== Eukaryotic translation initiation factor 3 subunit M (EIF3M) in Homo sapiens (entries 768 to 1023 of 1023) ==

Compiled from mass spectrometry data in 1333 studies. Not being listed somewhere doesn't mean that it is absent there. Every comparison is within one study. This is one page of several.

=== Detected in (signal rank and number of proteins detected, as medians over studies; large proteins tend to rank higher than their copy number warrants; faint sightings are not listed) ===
• metastatic pancreatic ductal adenocarcinoma tumor: #3900 of 7000 (1 study)
• SEM cells: #4300 of 8100 (1 study)
• pleura: #3700 of 5500 (1 study)
• Mast97 cells: #5100 of 8700 (1 study)
• PEO1 cells: #4300 of 6300 (1 study)
• KCNR cells: #5200 of 8700 (1 study)
• MAST109 cells: #5400 of 8700 (1 study)
• prefrontal cortex: #5600 of 8500 (1 study)

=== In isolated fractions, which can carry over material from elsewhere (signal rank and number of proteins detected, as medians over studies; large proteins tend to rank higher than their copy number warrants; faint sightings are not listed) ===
• HIPEC cells, extracellular vesicles (Homo sapiens with Human betaherpesvirus 5): #53 of 2300 (1 study)
• HIPEC cells, extracellular vesicles: #100 of 2200 (1 study)
• fibroblasts, organelles (Homo sapiens with Murine respirovirus): #340 of 6700 (1 study)
• HEK293 cells, nucleoplasm: #280 of 4000 (1 study)
• fibroblasts, organelles: #370 of 6700 (1 study)
• MDA-MB-231 cells, sheddome supernatant: #240 of 2100 (1 study)
• HEK293F cells, sucrose cushion pellet: #240 of 2000 (1 study)
• apoptotic bodies, extracellular vesicles: #270 of 2200 (1 study)
• MT-2 cells, culture medium (Homo sapiens with human T-lymphotropic virus 1): #170 of 830 (1 study)
• rhabdomyosarcoma cells, membranes: #400 of 4500 (1 study)
• HEK293 cells, cytosol: #380 of 3500 (1 study)
• U2OS cells, microtubule-enriched residue: #380 of 2800 (1 study)
• MIHA cells, extracellular vesicles: #310 of 1800 (1 study)
• DiFi cells, extracellular nanoparticles: #270 of 1300 (1 study)
• mammary epithelial cells, ribosomes: #230 of 880 (1 study)
• MHCC97L cells, extracellular vesicles: #310 of 1500 (1 study)
• fibroblasts, cytosol: #640 of 6100 (1 study)
• HCT116 cells, cytoplasm: #450 of 3000 (2 studies, 280 to 620)
• MHCCLM3 cells, extracellular vesicles: #320 of 1500 (1 study)
• fibroblasts, cytosol (Homo sapiens with Murine respirovirus): #640 of 5900 (1 study)
• RT4 cells, amyloid fraction: #310 of 1300 (1 study)
• MM.1S cells, cell surface: #480 of 2900 (1 study)
• NGP cells, plasma membrane: #660 of 5500 (1 study)
• MIA PaCa-2 cells, membranes: #430 of 2300 (1 study)
• HEK293T cells, FUS droplets: #440 of 2400 (1 study)
• C-33 A cells, cytoplasm: #440 of 2300 (1 study)
• HCT116 cells, culture medium: #450 of 2400 (2 studies, 420 to 480)
• K562 cells, NP-40-soluble fraction: #670 of 5400 (1 study)
• endothelial cells, extracellular vesicles: #310 of 1100 (1 study)
• Jurkat cells, nucleus: #410 of 1900 (1 study)
• HCT116 cells, nucleus: #570 of 3500 (3 studies, 400 to 1300)
• breast fibroblasts, extracellular vesicles: #420 of 1900 (1 study)
• MDA-MB-231 cells, membranes: #660 of 4300 (1 study)
• HEK293F cells, cytoplasm: #770 of 5700 (1 study)
• HEK293F cells, cytosol: #550 of 2900 (1 study)
• BEAS-2B cells, nucleus: #630 of 3600 (1 study)
• HEK293 cells, Sarkosyl-soluble fraction: #610 of 3300 (1 study)
• BJ fibroblasts, protein aggregates: #410 of 1500 (1 study)
• A549 cells, nucleus: #420 of 1500 (1 study)
• Jurkat cells, extracellular vesicles: #700 of 4100 (2 studies, 530 to 860)
• BEAS-2B cells, cytoplasm: #680 of 3800 (1 study)
• MDA-MB-231 cells, cytosol: #740 of 4200 (1 study)
• MDA-MB-231 cells, extracellular vesicles: #520 of 2000 (2 studies, 500 to 540)
• fibroblasts, nucleus: #970 of 6600 (1 study)
• Expi293F cells, extracellular vesicles: #640 of 2900 (1 study)
• HEK293 cells, soluble fraction: #800 of 4300 (1 study)
• fibroblasts, nucleus (Homo sapiens with Murine respirovirus): #1000 of 6600 (1 study)
• ascites, extracellular vesicles: #670 of 2900 (1 study)
• HUVEC, culture medium: #680 of 3100 (1 study)
• virions (Zaire ebolavirus with Homo sapiens): #710 of 3300 (1 study)
• AMO-1 cells, cell surface: #720 of 3400 (1 study)
• AC16 cells, extracellular vesicles: #560 of 2000 (1 study)
• iPSC-derived cardiac fibroblast matrix, decellularized extracellular matrix: #970 of 5700 (1 study)
• SHEP21N cells, membranes: #730 of 3200 (1 study)
• MDA-MB-231 cells, culture medium: #700 of 2800 (2 studies, 570 to 830)
• NCI-H358 cells in decellularized lung scaffold, extracellular matrix extract (Homo sapiens with Rattus norvegicus): #720 of 3000 (1 study)
• HEK293 cells, exported nanoparticle-condensate complexes: #660 of 2500 (1 study)
• MIA PaCa-2 cells, culture medium: #690 of 2600 (2 studies, 680 to 700)
• IMR-90 cells, soluble fraction: #1200 of 7100 (1 study)
• liver, microsomes: #860 of 3800 (1 study)
• BLaER1 cells, chromatin: #980 of 4800 (1 study)
• IMR-90 cells, insoluble fraction: #1200 of 7300 (1 study)
• T128 cells, cell surface: #770 of 2800 (1 study)
• PANC-1 cells, culture medium: #790 of 2800 (1 study)
• HNSCC cell lines, culture medium: #820 of 3000 (1 study)
• K562 cells, lysosomal insoluble fraction: #900 of 3600 (1 study)
• LNCaP cells, extracellular vesicles: #950 of 3800 (1 study)
• IMR-5 cells, plasma membrane: #1000 of 4500 (1 study)
• virions (Human betaherpesvirus 5 with Homo sapiens): #820 of 2800 (1 study)
• kidney organoids, cellular fraction: #1000 of 4100 (1 study)
• naive pluripotent stem cells, chromatin: #1200 of 5600 (1 study)
• LAPC-4 cells, extracellular vesicles: #1200 of 5600 (1 study)
• myoblasts, membranes: #880 of 3000 (1 study)
• HEK293 cells, chromatin: #1100 of 4500 (1 study)
• MDA-MB-231 cells, nucleus: #1100 of 4600 (1 study)
• PC-3 cells, extracellular vesicles: #990 of 3600 (1 study)
• NB-EBC1 cells, plasma membrane: #1200 of 5000 (1 study)
• Huh7 cells, cytoplasm: #1300 of 5700 (1 study)
• HCT116 cells, membranes: #1000 of 3800 (1 study)
• neuroblastoma xenograft, plasma membrane: #1100 of 4400 (1 study)
• pancreatic cancer cell lines, culture medium: #1100 of 4100 (1 study)
• NLF cells, plasma membrane: #1100 of 4300 (1 study)
• SK-N-BE(2)-C cells, plasma membrane: #1200 of 4900 (1 study)
• U2OS cells, mitochondria-enriched membranes: #1100 of 3900 (1 study)
• lung cancer cell lines, culture medium: #1200 of 4100 (1 study)
• cerebral cortex, microvessels: #1500 of 6100 (1 study)
• colorectal cancer cell lines, culture medium: #1200 of 4100 (1 study)
• SH-SY5Y cells, plasma membrane: #1300 of 4600 (1 study)
• engineered vascular tissue, ECM-enriched extract (guanidine): #1800 of 7800 (1 study)
• LS1034 cells, culture medium: #1500 of 5700 (1 study)
• SW480 cells, culture medium: #1500 of 5100 (1 study)
• engineered vascular tissue, soluble extract: #2000 of 8100 (1 study)
• HEK293 cells, mitochondria: #1800 of 7000 (2 studies, 1800 to 1900)

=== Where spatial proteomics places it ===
• cytoplasm: MRC-5 cells, fibroblasts

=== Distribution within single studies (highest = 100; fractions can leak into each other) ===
• induced pluripotent stem cells 100, neural progenitor cells 56, cortical neurons 25
• RKO cells 100, induced pluripotent stem cells 48, HT-29 cells 26
• COR-L24 cells 100, SU.86.86 cells 84, KYSE-270 cells 71, TT cells 40
• pelvis 100, vertebra 69, skull 40
• HLF cells 100, HuH-1 cells 97, HuH-6 cells 88, HLE cells 86, down to SNU-387 cells 48
• BLM cells 100, SK-MEL-147 cells 94, NCI-H1975 cells 94, A431 cells 77, down to MCF7 cells 39
• PANC-1 cells 100, SW1990 cells 89, HPAC cells 67, Panc 10.05 cells 49, down to AsPC-1 cells 29
• A549 cells 100, GAMG cells 52, HepG2 cells 40, Jurkat cells 36, down to K562 cells 12
• HLF cells 100, HuH-1 cells 98, Huh-6 cells 88, HLE cells 87, down to PH5CH-LTm cells 45
• PANC-1 cells 100, PANC-1 and stellate cell co-culture 89
• bone marrow reticulocytes 100, reticulocytes 38
• fractions of neural stem cells: cytosol 100, whole 85, nucleus 36
• fractions of HEK293T cells: SEC61b-positive ER membrane vesicles 100, whole 53, microsomes 51

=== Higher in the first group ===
• large extracellular vesicles isolated from blood plasma of healthy adults | 7 days storage vs immediate processing, citrate tube | quantified only in Citrate 7 d (n=3)
• human bone marrow reticulocytes vs human circulating reticulocytes isolated from peripheral blood | bone marrow (immature) reticulocytes vs circulating reticulocytes | 2.4× (n=4)
• surgically resected breast tissue from patients with triple-negative breast cancer | triple-negative breast tumor vs matched adjacent non-tumor tissue | 1.9× (n=9)
• human Calu-3 cells | SARS-CoV-2 infection (24 h) vs mock | 1.5× (n=3)
• colorectal adenocarcinoma tissue of colorectal cancer patients vs colonic mucosa of colorectal cancer patients | colorectal adenocarcinoma vs matched benign colonic mucosa | 1.6× (n=15)
• human HEK293T cells | MG132 vs DMSO in complete medium | 1.8× (n=4)
• human HEK293T cells | MG132 vs DMSO in cysteine-free medium | 3× (n=4)
• immature hepatocytes (day 16 of differentiation) derived from human embryonic stem cells | HNF4A DNA-binding domain deletion vs wild type, at day 16 | 1.7× (n=4)
• small extracellular vesicles from the supernatant of human iPSC-derived astrocytes | JC polyomavirus infection (day 14) vs mock infection | 1.7× (n=4)
• human K562 chronic myeloid leukemia cells and their imatinib-resistant derivative ImR | imatinib-resistant ImR vs parental K562, both drug-free | 2.6× (n=4)
• fresh-frozen tumour tissue from patients with liver or bile duct cancers | hepatocellular carcinoma vs intrahepatic cholangiocarcinoma on normal liver | 1.5× (n=6)
• formalin-fixed paraffin-embedded liver tissue from patients with hepatocellular carcinoma | lymphocyte-rich hepatocellular carcinoma vs adjacent normal tissue | 1.8× (n=13)
• surgically resected lung tissue from lung adenocarcinoma patients | lung adenocarcinoma vs matched adjacent normal lung | 11× (n=22)
• human MDA-MB-231 breast cancer cells vs human MCF-10A breast epithelial cells | MDA-MB-231 triple-negative breast cancer cells vs non-tumorigenic MCF-10A cells | 1.7× (n=9)
• full-thickness skin biopsies from leg wounds of healthy older adults | 2 days after wounding vs 1 day after wounding | 1.4× (n=14)
• full-thickness skin biopsies from leg wounds of healthy older adults | 7 days after wounding vs 1 day after wounding | 1.5× (n=14)
• culture supernatant of human U937 cells | TNF plus Smac mimetic plus IDN-6556 (7 h) vs untreated | 2.8× (n=4)

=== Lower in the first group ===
• human 22Rv1 prostate cancer cells expressing CRISPRi | PTGES3 CRISPRi knockdown vs control sgRNA | 1.7× (n=3)
• human A1847 ovarian cancer cells | dBET6-resistant vs parental | 1.7× (n=4)
• human A375 melanoma cells | vemurafenib (24 h) vs untreated | 1.6× (n=3)
• cortical neurons differentiated from human induced pluripotent stem cells vs neural progenitor cells differentiated from human induced pluripotent stem cells | neurons vs neural progenitor cells | 2× (n=6)
• 10-week cortical organoids differentiated from human induced pluripotent stem cells vs human induced pluripotent stem cells (UCLiOO017-A-1 line) | cortical organoids (IDMA medium) vs undifferentiated iPSCs | 2.5× (n=3)
• 10-week cortical organoids differentiated from human induced pluripotent stem cells vs human induced pluripotent stem cells (UCLiOO017-A-1 line) | cortical organoids (BrainPhys medium) vs undifferentiated iPSCs | 3.9× (n=3)
• human neocortex-derived neuroepithelial stem cell cultures | 60 days of differentiation vs undifferentiated stem cells | 1.6× (n=3)
• human neocortex-derived neuroepithelial stem cell cultures | 90 days of differentiation vs undifferentiated stem cells | 1.6× (n=3)
• human neocortex-derived neuroepithelial stem cell cultures | 120 days of differentiation vs undifferentiated stem cells | 1.9× (n=2)
• conditioned medium of human DiFi colorectal cancer cells | 3D bioreactor vs 2D plate culture, supermeres | quantified only in Supermere 2D (n=3)
• embryoid bodies differentiated from human hi12 iPSCs vs human hi12 induced pluripotent stem cells | embryoid bodies vs iPSCs | 1.4× (n=3)
• human HEK293 cells | MRPS27 knockout vs wild type | 1.7× (n=4)
• human induced pluripotent stem cells undergoing hepatogenic differentiation | day 12 of hepatogenic differentiation vs day 0 undifferentiated | 2.4× (n=4)
• human induced pluripotent stem cells undergoing hepatogenic differentiation | day 12 of HC3X differentiation vs day 0 undifferentiated | 2.7× (n=4)
• human induced pluripotent stem cells undergoing hepatogenic differentiation | day 20 of HC3X differentiation vs day 0 undifferentiated | 3× (n=4)
• human HFFF-TERT fibroblasts | MG132 (from 2 h after infection) vs no MG132, in vaccinia virus infection at 12 h | 1.3× (n=3)
• human HT-29 colorectal adenocarcinoma cells | 25 µM mitragynine (24 h) vs DMSO vehicle | quantified only in vehicle control (n=5)
• human HT-29 colorectal adenocarcinoma cells | 50 µM mitragynine (24 h) vs DMSO vehicle | quantified only in vehicle control (n=5)
• polysomes isolated from human Huh7 cells | poliovirus (3 h) vs mock | 4.7× (n=3)
• polysomes isolated from human Huh7 cells | poliovirus (4 h) vs mock | 5.6× (n=3)
• human imBMEP-A immortalized bone marrow erythroid progenitor cells | day 7 vs day 0 of differentiation | 1.7× (n=8)
• induced hepatocytes differentiated from human iPSCs in culture vs human induced pluripotent stem cells | induced hepatocytes vs iPSCs, both control | 1.7× (n=5)
• human hiPSC-derived Ngn2-induced neurons vs human hiPSCs | Ngn2-induced neurons (18 days) vs hiPSCs | 4.5× (n=2)
• human iPSC-derived NGN2-induced glutamatergic neurons | differentiation time point 10 vs time point 1 | 2.5× (n=2)
• H9 human embryonic stem cells differentiating into induced neurons by NGN2 induction | day 1 vs day 0 of neuronal differentiation | 1.6× (n=2)
• H9 human embryonic stem cells differentiating into induced neurons by NGN2 induction | day 2 vs day 0 of neuronal differentiation | 1.7× (n=2)
• H9 human embryonic stem cells differentiating into induced neurons by NGN2 induction | day 4 vs day 0 of neuronal differentiation | 1.9× (n=2)
• H9 human embryonic stem cells differentiating into induced neurons by NGN2 induction | day 6 vs day 0 of neuronal differentiation | 2.4× (n=2); this study has 3 more such comparisons
• human iPSC-derived NGN2-induced glial-free excitatory neurons (igNeurons) differentiated from iPSCs | 9 days of differentiation vs undifferentiated iPSCs | 2.7× (n=3)
• human iPSC-derived NGN2-induced glial-free excitatory neurons (igNeurons) differentiated from iPSCs | day 15 vs day 9 of differentiation | 1.6× (n=3)
• human iPSC-derived NGN2-induced glial-free excitatory neurons (igNeurons) differentiated from iPSCs | day 40 neurons vs undifferentiated iPSCs | 4× (n=3)
• human iPSC-derived cells carrying doxycycline-inducible NGN2, cultured feeder-free | day 7 of neuronal induction vs undifferentiated iPSCs | 2.1× (n=3)
• human iPSC-derived cells carrying doxycycline-inducible NGN2, cultured feeder-free | day 14 of neuronal induction vs undifferentiated iPSCs | 2.8× (n=3)
• human KOLF2.1J iPSCs differentiated into neurons in culture | day 7 of neuronal differentiation vs undifferentiated iPSCs | 2.3× (n=5)
• human KOLF2.1J iPSCs differentiated into neurons in culture | day 10 of neuronal differentiation vs undifferentiated iPSCs | 2.2× (n=5)
• human KOLF2.1J iPSCs differentiated into neurons in culture | day 14 of neuronal differentiation vs undifferentiated iPSCs | 2.8× (n=5)
• human KOLF2.1J iPSCs differentiated into neurons in culture | day 21 of neuronal differentiation vs undifferentiated iPSCs | 2.8× (n=5)
• human KOLF2.1J iPSCs differentiated into neurons in culture | day 28 of neuronal differentiation vs undifferentiated iPSCs | 3.7× (n=5)
• human NGN3-inducible iPSC-derived neurons (NGN3m line) differentiated in culture | day 5 vs day 0 of doxycycline-induced NGN3 differentiation | 1.7× (n=3)
• human NGN3-inducible iPSC-derived neurons (NGN3m line) differentiated in culture | day 5 vs day 3 of doxycycline-induced NGN3 differentiation | 1.7× (n=3)
• human Ff-I01 iPSCs differentiated into hepatocyte-like cells in 2D culture | day 4 of differentiation vs day 0 iPSCs | 1.3× (n=2)
• human Ff-I01 iPSCs differentiated into hepatocyte-like cells in 2D culture | day 7 of differentiation vs day 0 iPSCs | 2× (n=3)
• human Ff-I01 iPSCs differentiated into hepatocyte-like cells in 2D culture | day 9 of differentiation vs day 0 iPSCs | 1.9× (n=3)
• human Ff-I01 iPSCs differentiated into hepatocyte-like cells in 2D culture | day 11 of differentiation vs day 0 iPSCs | 2.3× (n=3); this study has 3 more such comparisons
• human K562 cells with SNORD91A gene inactivated | PMA vs untreated, in SNORD91A-inactivated cells | 1.6× (n=4)
• immortalized human KM155C25 skeletal muscle satellite cells | differentiation day 1 (24 h) vs proliferating myoblasts (day -1) | 1.3× (n=3)
• immortalized human KM155C25 skeletal muscle satellite cells | differentiation day 3 (72 h) vs proliferating myoblasts (day -1) | 1.3× (n=3)
• immortalized human KM155C25 skeletal muscle satellite cells | differentiation day 4 (96 h) vs proliferating myoblasts (day -1) | 1.4× (n=3)
• human LUHMES cells differentiated towards neurons in culture | day 15 of differentiation vs day 0, wild type | 2.4× (n=3)
• monocyte-derived myeloid cells from healthy human blood donors vs monocytes from healthy human blood donors | M1 macrophages vs monocytes | 2.6× (n=3)
• monocyte-derived myeloid cells from healthy human blood donors vs monocytes from healthy human blood donors | M2 macrophages vs monocytes | 4.2× (n=3)
• human MDA-MB-231 breast cancer cells | palbociclib (7 days) vs DMSO, in serum-containing medium | 1.5× (n=2)
• neural progenitor cells differentiated from human induced pluripotent stem cells vs human induced pluripotent stem cells | neural progenitor cells vs pluripotent stem cells | 1.8× (n=6)
• human OCI-Ly18 diffuse large B cell lymphoma cells | EZH2 inhibitor vs DMSO | 2.3× (n=4)
• human OCI-Ly18 diffuse large B cell lymphoma cells | DOT1L inhibitor plus EZH2 inhibitor vs DMSO | 1.7× (n=4)
• formalin-fixed paraffin-embedded pancreas tissue from people | acinar cell carcinoma vs normal | 1.6× (n=9)
• formalin-fixed paraffin-embedded pancreas tissue from people | pancreatoblastoma vs normal | 1.7× (n=9)
• human PaTu-8902 pancreatic cancer cells | 500 nM brequinar (7 days) vs DMSO | 1.4× (n=3)
• human PaTu-8902 pancreatic cancer cells | 5 uM brequinar (7 days) vs DMSO | 1.5× (n=3)
• human ReNcell neural stem cells differentiated into neurons | day 3 vs day 0 of neuronal induction, 2D culture | 1.5× (n=2)
• human ReNcell neural stem cells differentiated into neurons | day 8 vs day 0 of neuronal induction, 2D culture | 1.8× (n=2)
• human ReNcell neural stem cells differentiated into neurons | day 18 vs day 0 of neuronal induction, 2D culture | 1.9× (n=2)
• human ReNcell neural stem cells differentiated into neurons | day 18 vs day 0 of neuronal induction, 3D culture | 1.5× (n=2)
• human SH-SY5Y neuroblastoma cells | differentiated vs undifferentiated, wild type | 1.8× (n=3)
• human SH-SY5Y neuroblastoma cells | heterozygous USP7 knockout vs wild type, differentiated | 1.6× (n=3)
• human SH-SY5Y neuroblastoma cells | FT671 vs DMSO, undifferentiated | 1.5× (n=3)
• human SH-SY5Y neuroblastoma cells | retinoic acid in 10% FBS for 6 days vs undifferentiated | 1.5× (n=3)
• human SH-SY5Y neuroblastoma cells | retinoic acid in 3% FBS for 6 days vs undifferentiated | 1.5× (n=3)
• human SH-SY5Y neuroblastoma cells | differentiation for 10 days vs undifferentiated, wild type | 1.5× (n=3)
• human SKOV3-IP1 ovarian cancer cells | 500 nM decitabine vs untreated | 2.2× (n=3)
• human SW620 colorectal cancer cells | oxaliplatin vs untreated, both with OGT knockdown | 1.7× (n=3)

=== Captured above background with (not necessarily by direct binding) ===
• immunoprecipitates from human chronic lymphocytic leukemia cells vs immunoprecipitates from human B-cell lysates | TCL1A antibody pull-down vs IgG isotype control | quantified only in CLL TCL1A IP (n=3)
• affinity purifications from human cells expressing SARS-CoV-2 Nsp1 | Nsp1 pull-down vs control pull-down | 820× (n=3)
• streptavidin bead pull-downs from lysates of differentiated human KM571 muscle cells | tcDNA phosphorothioate SSO pull-down vs beads alone | 5.7× (n=3)
• streptavidin bead pull-downs from lysates of differentiated human KM571 muscle cells | tcDNA TSB-C1 pull-down vs beads alone | 7.1× (n=3)
• streptavidin bead pull-downs from lysates of differentiated human KM571 muscle cells | tcDNA TSB-T3 pull-down vs beads alone | 9.7× (n=3)
• anti-FLAG pull-downs from human DU145 cells | SpCas9-Flag pull-down vs negative control pull-down | 4.7× (n=3)
• streptavidin pull-downs of probe-labeled proteins from HEK293 cell lysate | 10 µM P4:30 probe vs DMSO without probe | 2.5× (n=4, technical repeats)
• anti-GFP co-IPs from human HEK293T cells expressing eGFP-tagged proteins | wild-type eGFP-FUS co-IP vs FLAG-eGFP control co-IP | quantified only in WT FUS (n=3)
• anti-GFP co-IPs from human HEK293T cells expressing eGFP-tagged proteins | P525L eGFP-FUS co-IP vs FLAG-eGFP control co-IP | quantified only in P525L FUS (n=3)
• StrepII pull-downs from human HEK293T cells | StrepII-GIGYF2 pull-down with RNase A vs mock transfection beads | 5× (n=3)
• anti-GFP pull-downs from human HEK293T cells transiently expressing GFP-fusion proteins | GFP-TRIB2 pull-down vs GFP alone | quantified only in TRIB2 (n=3)
• BioID streptavidin pull-downs from human HEK293T cells | TRMT112-BirA* pull-down vs BirA* alone | 2.9× (n=5)
• anti-HA pull-downs from human HEK293T cells | HA-NS1 (F103/M106, G184) pull-down vs untransfected control | 3.4× (n=4)
• anti-HA pull-downs from human HEK293T cells | full-length HA-NS1 (PR8, S103/I106, G184) pull-down vs untransfected control | 2.8× (n=4)
• BioID2 streptavidin pull-downs from human HEK293T cells | BioID2-LRRK2 pull-down vs BioID2 tag alone | 2.3× (n=9)
• anti-HA pull-downs from human HEK293T cells transiently expressing HA-tagged proteins | HA-PRRC2B long pull-down vs HA-mCherry control | 280× (n=4)
• anti-HA pull-downs from human HEK293T cells transiently expressing HA-tagged proteins | HA-PRRC2B short pull-down vs HA-mCherry control | 130× (n=4)
• anti-HA pull-downs from human HepG2-NTCP cells transfected with empty vector or HA-tagged hepatitis B virus core protein | HBc-HA pull-down vs empty vector control pull-down | 2× (n=3)
• GFP-Trap pull-downs from human hTERT-RPE1 cells stably expressing GFP-WDFY2 vs GFP-Trap pull-downs from human hTERT-RPE1 cells stably expressing GFP | GFP-WDFY2 pull-down vs GFP alone | quantified only in GFP-WDFY2 (n=3)
• anti-His magnetic bead pull-downs from lysates of human Huh7 cells | His-VHHp62 pull-down vs beads without VHHp62 | 3.3× (n=3)
• StcE E447D mucin pull-downs from human K562 leukemia cell lysate vs human K562 leukemia cell lysate | StcE E447D pull-down vs unenriched lysate | 13× (n=3)
• streptavidin pull-downs from patient-derived glioblastoma culture U3017MG | surface-biotinylated capture vs control capture, hypoxia | quantified only in Surface hypoxia (n=3)
• KMT2A-rearranged B-cell precursor acute lymphoblastic leukemia patient-derived xenograft cells isolated from spleens of NSG mice | surface biotinylation pull-down vs non-biotinylated control | quantified only in Biotinylated (n=11)
• StrepTactin pull-downs from in vitro translation reactions in rabbit reticulocyte lysate | TwinStrep-CCT1 pull-down vs mock translation | quantified only in CCT1 bait (n=3)
• nucleic acid affinity pull-downs from lysates of human THP-1 cells | 5' cap0 dsRNA vs 5' hydroxyl dsRNA | quantified only in dsRNA-CAP0 (n=4)
• streptavidin pull-downs of APEX-biotinylated proteins from tetracycline-induced human U2OS cells under sodium arsenate stress | G3BP1-APEX vs NES-APEX pull-down, both with QUMA-1 and arsenate stress | 2.6× (n=4)

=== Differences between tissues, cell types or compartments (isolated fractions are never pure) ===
• Homo sapiens ascites | EV-rich SEC fraction vs bulk protein SEC fraction | 6.8× higher (n=12)
• Homo sapiens cardiac progenitor cells extracellular vesicles | P1 subpopulation vs unfractionated bulk sEVs | 1.9× lower (n=4)
• small extracellular vesicles from human cardiac progenitor cell cultures, SEC-separated | P1 vs P2 subpopulation | 1.8× lower (n=4)
• Homo sapiens CD4+ T cells | nucleus vs cytosol, resting cells | 4.4× lower (n=3)
• Homo sapiens CD4+ T cells | membrane/organelle fraction vs cytosol, resting cells | 3.5× lower (n=3)
• cortical brain tissue of healthy adult humans | isolated cerebral vessels vs bulk cortical tissue | 2.6× higher (n=4)
• conditioned medium of human DiFi colorectal cancer cells | supermeres vs extracellular vesicle pellet, 3D culture | quantified only in EV pellet 3D (n=3)
• Homo sapiens foreskin fibroblasts | nuclear vs cytoplasmic fraction, mock-infected | 1.5× lower (n=3)
• Homo sapiens HEK293F cells | nuclear fraction vs cytoplasmic fraction | 3.2× lower (n=4)
• Homo sapiens | HLE cells vs PH5CH hepatocytes | 1.5× higher (n=3)
• Homo sapiens | HT-29 cells vs iPSCs | 1.7× lower (n=3)
• Homo sapiens | KURAMOCHI vs NIHOVCAR3 cells | 1.7× lower (n=6)
• extracellular vesicles from human MDA-MB-231 breast cancer cells | MoVes vs small EVs | 1.5× lower (n=3)
• human neural stem cells | nucleus vs whole cell input | 2.3× lower (n=4)
• human neural stem cells | nucleus vs cytosol | 2.8× lower (n=4)
• Homo sapiens | RKO cells vs iPSCs | 2.1× higher (n=3)
• Homo sapiens | SCC-25 cells vs HSC-6 cells | 1.7× higher (n=3)
• Homo sapiens | skull vs pelvis | 2.5× lower (n=15)
• Homo sapiens | skull vs vertebra | 1.7× lower (n=15)
• human SW480 colorectal cancer cells | small extracellular vesicles vs cell lysate | 2.7× lower (n=3)
• human SW480 colorectal cancer cells | large extracellular vesicles vs cell lysate | 3× lower (n=3)
• human SW620 colorectal cancer cells | small extracellular vesicles vs cell lysate | 6.2× lower (n=3)
• human SW620 colorectal cancer cells | large extracellular vesicles vs cell lysate | 3.8× lower (n=3)

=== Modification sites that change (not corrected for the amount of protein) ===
• K319 acetylation (Q7L2H7): human HAP1 cells | HDAC3 knockout with catalytically inactive HDAC3 vs wild type | 1.4× lower (n=3)
• K324 acetylation (Q7L2H7): human HAP1 cells | HDAC3 knockout with catalytically inactive HDAC3 vs wild type | 1.3× lower (n=3)
• K363 acetylation (Q7L2H7): human HAP1 cells | MS-275 (3 µM, 24 h) vs untreated | 1.3× higher (n=3)
• S337 phosphorylation (Q7L2H7): human OVCAR5 ovarian cancer cells | cisplatin for 24 h vs untreated, V5 control cells | quantified only in V5 untreated (n=4)